## ALDH1A1 – Aldehyde dehydrogenase 1A1 in Equus caballus

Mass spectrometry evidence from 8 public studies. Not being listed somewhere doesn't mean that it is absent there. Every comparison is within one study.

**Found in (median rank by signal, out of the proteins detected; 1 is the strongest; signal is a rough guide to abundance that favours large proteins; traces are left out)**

  endometrium: no. 21 of 2000 (1 study)
  right ventricle: no. 63 of 4600 (1 study)
  uterine fluid: no. 20 of 360 (1 study)
  left ventricle: no. 88 of 3600 (2 studies, 82 to 94)
  right atrium: no. 120 of 3900 (2 studies)
  left atrium: no. 120 of 3100 (3 studies, 96 to 200)
  seminal plasma: no. 69 of 550 (1 study)
  superficial digital flexor tendon: no. 210 of 4600 (1 study)
  common digital extensor tendon: no. 200 of 3800 (1 study)
  deep digital flexor tendon: no. 250 of 3900 (1 study)
  synovial fluid: no. 130 of 670 (1 study)